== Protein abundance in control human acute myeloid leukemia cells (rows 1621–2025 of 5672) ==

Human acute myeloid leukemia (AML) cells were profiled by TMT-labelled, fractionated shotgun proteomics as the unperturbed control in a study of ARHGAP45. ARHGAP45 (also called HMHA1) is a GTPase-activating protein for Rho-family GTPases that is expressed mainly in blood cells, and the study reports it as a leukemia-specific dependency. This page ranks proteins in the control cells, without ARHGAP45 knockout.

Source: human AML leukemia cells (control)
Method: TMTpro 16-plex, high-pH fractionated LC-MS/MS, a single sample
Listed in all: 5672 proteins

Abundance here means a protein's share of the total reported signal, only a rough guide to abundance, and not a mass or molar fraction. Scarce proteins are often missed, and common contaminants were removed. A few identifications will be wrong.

GTF2H1 [P32780]: 0.018%; EIF2B3 [Q9NR50]: 0.018%; GTF2E2 [P29084]: 0.018%; BRD4 [O60885]: 0.018%; SLC25A1 [D9HTE9]: 0.018%; ERBIN [Q96RT1]: 0.018%; Hepatocyte growth factor-regulated tyrosine kinase substrate (B4E1E2): 0.018%; DEF6 [Q9H4E7]: 0.018%; TXNDC9 [O14530]: 0.018%; TTC4 [O95801]: 0.018%; GGA3 [J3KSS7]: 0.018%; MAT2A [P31153]: 0.018%; COA3 [Q9Y2R0]: 0.018%.
DDX50 [Q9BQ39]: 0.018%; NDUFAF4 [Q9P032]: 0.018%; ZZEF1 [O43149]: 0.018%; RAB35 [Q15286]: 0.018%; UBR2 [Q8IWV8]: 0.018%; TBC1D23 [Q9NUY8]: 0.018%; EXOC2 [Q96KP1]: 0.018%; RFLNB [Q8N5W9]: 0.018%; RPS23 [A8K517]: 0.018%; INPP5D [Q92835]: 0.018%; VPS36 [Q86VN1]: 0.018%; Flotillin (Q53HQ0): 0.018%; MAN2A1 [Q16706]: 0.018%.
SSRP1 [Q08945]: 0.018%; CPSF7 [Q8N684]: 0.018%; RASAL3 [Q86YV0]: 0.018%; OGA [O60502]: 0.018%; EIF4H [Q15056]: 0.018%; PPP6R1 [Q9UPN7]: 0.018%; RBM8A [Q9Y5S9]: 0.018%; cDNA FLJ54170, highly similar to Cytosolic nonspecific dipeptidase (B4DV28): 0.018%; SMARCA2 [P51531]: 0.018%; VPS35L [E7EWW0]: 0.018%; 26S proteasome non-ATPase regulatory subunit 5 (A8K4T6): 0.018%; hCG_23833 [D6W4Z6]: 0.018%; PSMB1 [P20618]: 0.018%.
Carnitine O-palmitoyltransferase (B2RAQ8): 0.018%; RPS15 [K7EJ78]: 0.018%; Cytochrome c1, heme protein, mitochondrial (Q8TBT6): 0.018%; Lipase (B3KRG8): 0.018%; EHD1 [A0A024R571]: 0.018%; SH3GL1 [Q99961]: 0.018%; UBXN1 [Q04323]: 0.018%; CPM [P14384]: 0.018%; MLEC [Q14165]: 0.018%; CHAF1A [Q13111]: 0.018%; MAP2K2 [P36507]: 0.018%; DDX51 [F1T0L5]: 0.018%; PCNP [Q8WW12]: 0.018%.
MACROH2A1 [O75367]: 0.018%; Testis secretory sperm-binding protein Li 203a (A0A140VK76): 0.018%; GET4 [Q7L5D6]: 0.018%; ACOX1 [A0A024R8L7]: 0.018%; SNX3 [O60493]: 0.018%; DARS2 [Q6PI48]: 0.018%; PAF1 [A0A024R0H6]: 0.018%; EXOC3 [O60645]: 0.018%; MOB1B [Q7L9L4]: 0.018%; PDIA5 [Q14554]: 0.018%; GLMN [Q92990]: 0.018%; QRSL1 [Q9H0R6]: 0.017%; PMM2 [H3BV55]: 0.017%.
PPIF [P30405]: 0.017%; DUSP3 [P51452]: 0.017%; TRIM21 [P19474]: 0.017%; CUL4B [A0A669KAX4]: 0.017%; RPS11 [P62280]: 0.017%; ARMC1 [Q9NVT9]: 0.017%; ZNF598 [Q86UK7]: 0.017%; PUM1 [Q5T1Z8]: 0.017%; NMT1 [A0A7I2V539]: 0.017%; GALNT2 [Q10471]: 0.017%; ASPH [Q12797]: 0.017%; eEF1A lysine and N-terminal methyltransferase (B4E2X3): 0.017%; MRPS7 [A0A024R8L0]: 0.017%.
Autophagy protein 5 (B3KMH8): 0.017%; MRPL44 [Q9H9J2]: 0.017%; DHX8 [Q86X36]: 0.017%; PARP4 [Q9UKK3]: 0.017%; cDNA FLJ77715, highly similar to Homo sapiens cisplatin resistance-associated overexpressed protein(LUC7A), mRNA (A8K3C5): 0.017%; MTR [B7ZLW8]: 0.017%; CTSG [P08311]: 0.017%; UBE2K [P61086]: 0.017%; Epididymis secretory sperm binding protein (A0A384MTY2): 0.017%; SRM [P19623]: 0.017%; DDT [P30046]: 0.017%; WDR57 [A0MNP2]: 0.017%; SF4 [A5PLN4]: 0.017%.
CBX5 [P45973]: 0.017%; DDRGK1 [Q96HY6]: 0.017%; GET3 [O43681]: 0.017%; Epididymis secretory sperm binding protein (A8KA83): 0.017%; Peptidyl-prolyl cis-trans isomerase D (E5KN59): 0.017%; ELMO1 [Q92556]: 0.017%; DERA [Q9Y315]: 0.017%; PPFIA1 [Q13136]: 0.017%; RABGAP1 [Q9Y3P9]: 0.017%; FAM98A [I6L9E8]: 0.017%; BCS1L [A0A024R445]: 0.017%; GMPR2 [Q6PKC0]: 0.017%; PDPK1 [O15530]: 0.017%.
KIFC1 [Q9BW19]: 0.017%; STT3A [P46977]: 0.017%; NIFK [Q9BYG3]: 0.017%; Poly(A)-specific ribonuclease (B4E0K8): 0.017%; TERF2IP [Q9NYB0]: 0.017%; GRHPR [Q9UBQ7]: 0.017%; MED16 [Q9Y2X0]: 0.017%; MRC2 [Q9UBG0]: 0.017%; NANS [Q9NR45]: 0.017%; SF3B4 [Q15427]: 0.017%; TAF15 [Q92804]: 0.017%; NCOA5 [Q9HCD5]: 0.017%; Amidophosphoribosyltransferase (Q53H22): 0.017%.
Prostate cancer upregulated protein 1 (G8XV63): 0.017%; MTRR [Q9UBK8]: 0.017%; PLCB2 [Q00722]: 0.017%; VBP1 [P61758]: 0.017%; cDNA, FLJ95525, highly similar to Homo sapiens synapse associated protein 1, SAP47 homolog (Drosophila) (SYAP1), mRNA (B2RBI2): 0.017%; WDR26 [A0A499FIZ0]: 0.017%; ZFC3H1 [O60293]: 0.017%; YLPM1 [P49750]: 0.017%; ETFDH [B4DEQ0]: 0.017%; SFRS5 [A0A024R6D8]: 0.017%; BEND3 [Q5T5X7]: 0.017%; GNA13 [A0A024R8M0]: 0.017%; GRWD1 [Q9BQ67]: 0.017%.
STAT2 [R9QDY7]: 0.017%; BCL2L13 [Q9BXK5]: 0.017%; Serine/threonine-protein phosphatase 2A 56 kDa regulatory subunit (B4DSD7): 0.017%; PSMD7 [P51665]: 0.017%; KDM1B [Q8NB78]: 0.017%; cDNA FLJ54622, highly similar to Prothrombin (B4DDT3): 0.017%; cDNA, FLJ95381, Homo sapiens tripartite motif-containing 16 (TRIM16), mRNA (B2RB95): 0.017%; COG3 [Q96JB2]: 0.017%; DBNL [Q9UJU6]: 0.017%; MAD1L1 [Q9Y6D9]: 0.017%; RPL34 [P49207]: 0.017%; ATG3 [Q9NT62]: 0.017%; BTF3 [P20290]: 0.017%.
SOD1 [P00441]: 0.017%; MRPS26 [Q9BYN8]: 0.017%; CNPY2 [Q9Y2B0]: 0.017%; GATAD2A [A0A024R7K7]: 0.017%; ARFGAP2 [G5E9L0]: 0.017%; MRPS5 [P82675]: 0.017%; cDNA FLJ32300 fis, clone PROST2002227, highly similar to U3 small nucleolar ribonucleoprotein protein MPP10 (B3KPV5): 0.017%; RPL36A [J3KQN4]: 0.017%; SPTLC1 [A0A024R277]: 0.017%; Cytochrome c oxidase subunit 5B, mitochondrial (A0A384NL93): 0.017%; MRPS28 [A0A0S2Z5H0]: 0.017%; ERLIN2 [O94905]: 0.017%; TRAF3IP3 [Q9Y228]: 0.017%.
ARFIP1 [P53367]: 0.017%; MAP4K4 [E7ENQ1]: 0.017%; DDX39A [O00148]: 0.017%; PLOD3 [O60568]: 0.017%; LARP7 [Q4G0J3]: 0.017%; SERPINB8 [P50452]: 0.017%; NDUFA7 [Q32Q14]: 0.017%; Ubiquitin-like modifier-activating enzyme ATG7 (B2RB57): 0.017%; MTX2 [O75431]: 0.017%; NLE1 [Q9NVX2]: 0.017%; PARP14 [Q460N5]: 0.017%; cDNA FLJ60397, highly similar to Lysosomal protective protein (B4E324): 0.017%; EEFSEC [P57772]: 0.017%.
TFB2M [Q9H5Q4]: 0.017%; CYP51A1 [Q16850]: 0.017%; INTS7 [Q9NVH2]: 0.017%; EMG1 [Q92979]: 0.016%; NUDT2 [P50583]: 0.016%; DPF2 [A0A024R582]: 0.016%; FRG1 [Q14331]: 0.016%; SNX27 [Q96L92]: 0.016%; RAB21 [A0A024RBA9]: 0.016%; BID [P55957]: 0.016%; WDR44 [Q5JSH3]: 0.016%; NRF [A3F769]: 0.016%; LRRC40 [Q9H9A6]: 0.016%.
IKBIP [Q70UQ0]: 0.016%; GADD45GIP1 [Q8TAE8]: 0.016%; FGD3 [A0A2X0U4Q9]: 0.016%; Exocyst complex component (B4DEZ1): 0.016%; SPECC1 [A0A7I2V562]: 0.016%; FOXRED1 [Q96CU9]: 0.016%; RRP7A [Q9Y3A4]: 0.016%; cDNA FLJ51818, highly similar to Phosphoglucomutase-1 (B4DFP1): 0.016%; MOV10 [Q5JR04]: 0.016%; ATL3 [F5H6I7]: 0.016%; H2AZ2 [Q71UI9]: 0.016%; ANKRD44 [Q8N8A2]: 0.016%; GABPA [Q8IYS3]: 0.016%.
NCF4 [Q15080]: 0.016%; PSMD9 [O00233]: 0.016%; GALM [Q96C23]: 0.016%; AGPAT5 [Q6NUM7]: 0.016%; DNA polymerase delta subunit 3 (B7ZAQ5): 0.016%; CACTIN [Q8WUQ7]: 0.016%; SAP18 [O00422]: 0.016%; NOA1 [Q8NC60]: 0.016%; TBK1 [A0A494C045]: 0.016%; Beta-2-microglobulin (B4E0X1): 0.016%; PTPN7 [J3KR55]: 0.016%; SIRT2 [Q8IXJ6]: 0.016%; HM13 [Q8TCT9]: 0.016%.
POU2F1 [A0A8A2IE78]: 0.016%; cDNA FLJ55508, highly similar to Sad1/unc-84-like protein 2 (B4E2A6): 0.016%; cDNA, FLJ92996, highly similar to Homo sapiens guanine nucleotide binding protein (G protein), beta polypeptide 1 (GNB1), mRNA (B2R6K4): 0.016%; TONSL [Q96HA7]: 0.016%; HPF1 [Q9NWY4]: 0.016%; RAC1 [A4D2P1]: 0.016%; MRPL20 [Q9BYC9]: 0.016%; TNRC5 [A0A024RD07]: 0.016%; ADPGK [Q9BRR6]: 0.016%; P4HA1 [Q5VSQ6]: 0.016%; MCAT [Q8IVS2]: 0.016%; NUTF2 [A0A024R6Y2]: 0.016%; ATP5ME [P56385]: 0.016%.
DYNC1I2 [Q13409]: 0.016%; NEMF [G3V5V3]: 0.016%; UNC13D [Q70J99]: 0.016%; PREX1 [A0A2X0SFH1]: 0.016%; ABCD3 [A0A3B3ITW3]: 0.016%; RIC8A [Q9NPQ8]: 0.016%; DDX59 [Q5T1V6]: 0.016%; NOL10 [Q9BSC4]: 0.016%; TNRC15 [A0A024R4A5]: 0.016%; CLINT1 [A0A0S2Z4Y4]: 0.016%; DCTN4 [A0A0S2Z5D4]: 0.016%; VPS11 [A0A087WXL6]: 0.016%; AKAP8L [A0A7P0TAE3]: 0.016%.
LYPLAL1 [Q5VWZ2]: 0.016%; GLB1 [P16278]: 0.016%; HAUS3 [Q68CZ6]: 0.016%; H2AC20 [Q16777]: 0.016%; TXLNA [P40222]: 0.016%; ARSB [P15848]: 0.016%; VTA1 [A0A087WY55]: 0.016%; CHAF1B [Q13112]: 0.016%; FASTKD5 [Q7L8L6]: 0.016%; PRKCB [P05771]: 0.016%; MTHFD2 [A0A7I2V2U6]: 0.016%; TRMT6 [Q9UJA5]: 0.016%; FOSL2 [P15408]: 0.016%.
PCYOX1 [Q9UHG3]: 0.016%; LTN1 [O94822]: 0.016%; LTV1 [Q96GA3]: 0.016%; RPS6KA3 [B1AXG1]: 0.016%; Cathepsin B (A8K2H4): 0.016%; TEX10 [Q9NXF1]: 0.016%; FTO [A0A1B0GVH5]: 0.016%; C6orf11 [B0UZZ8]: 0.016%; CDC23 [Q9UJX2]: 0.016%; INSR [P06213]: 0.016%; BCKDHB [A0A0K2GN21]: 0.016%; RAE1 [P78406]: 0.016%; DNA mismatch repair protein MLH1 (Q5GJ64): 0.016%.
KIF22 [Q14807]: 0.016%; PRPF31 [E7EVX8]: 0.016%; GDI1 [A0A0S2Z3X8]: 0.016%; BICD2 [Q8TD16]: 0.016%; GGA2 [Q9UJY4]: 0.016%; NAA16 [Q6N069]: 0.016%; FNTA [D3DSY9]: 0.016%; IRGQ [Q8WZA9]: 0.016%; EFR3A [Q14156]: 0.016%; TSR1 [Q2NL82]: 0.016%; VRK2 [Q05CR6]: 0.016%; IGF2BP2 [Q9Y6M1]: 0.016%; PLCB3 [Q01970]: 0.016%.
METTL3 [Q86U44]: 0.015%; UQCRFS1 [P47985]: 0.015%; RNF40 [A0A0S2Z537]: 0.015%; POLR1B [Q9H9Y6]: 0.015%; LSM12 [Q3MHD2]: 0.015%; BECN1 [A0A024R1X5]: 0.015%; Glia maturation factor (Q8TDZ6): 0.015%; STING1 [Q86WV6]: 0.015%; CLPB [Q9H078]: 0.015%; BCCIP [Q9P287]: 0.015%; PELP1 [Q8IZL8]: 0.015%; COG6 [A0A024RDW5]: 0.015%; POLR1G [O15446]: 0.015%.
PPIL4 [Q8WUA2]: 0.015%; AGAP2 [Q99490]: 0.015%; MANF [P55145]: 0.015%; SLC25A5 [P05141]: 0.015%; ARPC4 [P59998]: 0.015%; MIX23 [C9JQ41]: 0.015%; SAMD9 [Q5K651]: 0.015%; Proteasome subunit beta (A0A140VK46): 0.015%; NCK1 [P16333]: 0.015%; THOC3 [Q96J01]: 0.015%; Mitochondrial-processing peptidase subunit beta (A8K1E9): 0.015%; PAFAH1B3 [A0A024R0L6]: 0.015%; Calpain-2 catalytic subunit (Q59EF6): 0.015%.
ENOPH1 [Q9UHY7]: 0.015%; cDNA FLJ34689 fis, clone MESAN2000815, highly similar to Homo sapiens leucine zipper protein 5 (LUZP5), mRNA (B3KRQ2): 0.015%; EXOSC3 [Q9NQT5]: 0.015%; DNAJC8 [O75937]: 0.015%; ATP6V1H [A0A024R7U9]: 0.015%; DDX55 [Q8NHQ9]: 0.015%; TBC1D24 [Q9ULP9]: 0.015%; MAPK14 [A0A024RD15]: 0.015%; PM20D2 [Q8IYS1]: 0.015%; PSMB5 [P28074]: 0.015%; RPL18 [H0YHA7]: 0.015%; APRT [P07741]: 0.015%; WIZ [M0QXA7]: 0.015%.
APPL1 [Q9UKG1]: 0.015%; BRAT1 [Q6PJG6]: 0.015%; RPS7 [P62081]: 0.015%; SF1 [Q15637]: 0.015%; EXOC1 [A0A024RDA1]: 0.015%; CTDP1 [Q9Y5B0]: 0.015%; POLR2C [P19387]: 0.015%; TRMT2A [Q8IZ69]: 0.015%; PXK [W5RWE6]: 0.015%; MPO [P05164]: 0.015%; MYG1 [Q9HB07]: 0.015%; SFRS14 [A0A024R7K0]: 0.015%; XRN1 [Q8IZH2]: 0.015%.
SEC24B [O95487]: 0.015%; TRABD [J3KPT4]: 0.015%; cDNA FLJ55237, highly similar to Homo sapiens activating signal cointegrator 1 complex subunit 1 (ASCC1), mRNA (B7Z518): 0.015%; RBM22 [Q9NW64]: 0.015%; cDNA FLJ58659, highly similar to Homo sapiens pre-B-cell leukemia transcription factor interacting protein 1 (PBXIP1), mRNA (B4E0K4): 0.015%; GCC2 [Q8IWJ2]: 0.015%; LOC115098 [A0A024R7M8]: 0.015%; RNA helicase (B4DYZ1): 0.015%; HSD17B12 [Q53GQ0]: 0.015%; ZWILCH [Q9H900]: 0.015%; AVL9 [B8ZZW5]: 0.015%; ACP3 [P15309]: 0.015%; FANCD2 [Q9BXW9]: 0.015%.
UBE2Q1 [Q7Z7E8]: 0.015%; Glyceraldehyde-3-phosphate dehydrogenase (G9BZK0): 0.015%; HMGB3 [O15347]: 0.015%; NUFIP2 [Q7Z417]: 0.015%; WDR91 [A4D1P6]: 0.015%; DGCR8 [Q8WYQ5]: 0.015%; ZMYM3 [Q14202]: 0.015%; LPCAT1 [Q8NF37]: 0.015%; SFRS15 [Q0P607]: 0.015%; PPP6R3 [H7BXH2]: 0.015%; TLE1 [Q04724]: 0.015%; HEL32 [V9HWA6]: 0.015%; PDCD10 [Q9BUL8]: 0.015%.
Catechol O-methyltransferase (A0A140VJG8): 0.015%; RAB3D [A0A024R7G2]: 0.015%; CUL5 [Q93034]: 0.015%; RPL38 [P63173]: 0.015%; MRPL13 [Q9BYD1]: 0.015%; 28S ribosomal protein S10, mitochondrial (B4DP77): 0.015%; SMARCAD1 [Q9H4L7]: 0.015%; ACO1 [P21399]: 0.015%; Replication termination factor 2 (B4DXL5): 0.015%; NDUFA13 [Q9P0J0]: 0.015%; NACA [H0YHX9]: 0.015%; ERC1 [X6RLX0]: 0.015%; WWP2 [A0A024R711]: 0.015%.
ATP5MF-PTCD1 [G3V325]: 0.015%; DNA-binding protein SATB (B3KPQ9): 0.015%; MED12 [A0A8I5KUR0]: 0.015%; HEL164 [V9HWH0]: 0.015%; NDUFS3 [O75489]: 0.015%; VAMP7 [P51809]: 0.015%; Cytochrome b5 reductase 4 (B2R7W7): 0.015%; ATP1B3 [P54709]: 0.015%; Striatin-interacting protein 1 (A8K4U4): 0.015%; PI4KB [A0A0B4J1S8]: 0.015%; RAD23B [P54727]: 0.015%; UBE2T [Q9NPD8]: 0.015%; AGL [P35573]: 0.015%.
MEMO1 [Q9Y316]: 0.015%; PEX11B [A0A024R4E7]: 0.015%; TELO2 [Q9Y4R8]: 0.015%; SAFB2 [Q14151]: 0.015%; SUDS3 [Q9H7L9]: 0.014%; Serine/arginine-rich splicing factor 2 (Q53FN0): 0.014%; Leucine-rich repeat and WD repeat-containing protein 1 (A0A140VJD0): 0.014%; CDK4 [P11802]: 0.014%; PRMT3 [Q8WUV3]: 0.014%; PDE12 [F6T1Q0]: 0.014%; RAB27A [A2RU94]: 0.014%; QRICH1 [A1L3Z9]: 0.014%; TMEM30A [Q9NV96]: 0.014%.
METTL16 [Q86W50]: 0.014%; ALG5 [Q9Y673]: 0.014%; NUDT5 [A6NFX8]: 0.014%; CHORDC1 [A0A024R394]: 0.014%; ACOT2 [P49753]: 0.014%; Paraspeckle component 1 (B4DWI8): 0.014%; GTF3C3 [Q9Y5Q9]: 0.014%; KRR1 [Q13601]: 0.014%; NADH dehydrogenase [ubiquinone] 1 alpha subcomplex subunit 10, mitochondrial (A8K413): 0.014%; CASP1 [P29466]: 0.014%; ENSA [O43768]: 0.014%; NUB1 [Q9Y5A7]: 0.014%; NIF3L1 [A0A024R3V7]: 0.014%.
ANKRD28 [A0A024R2I9]: 0.014%; ZC3HC1 [Q86WB0]: 0.014%.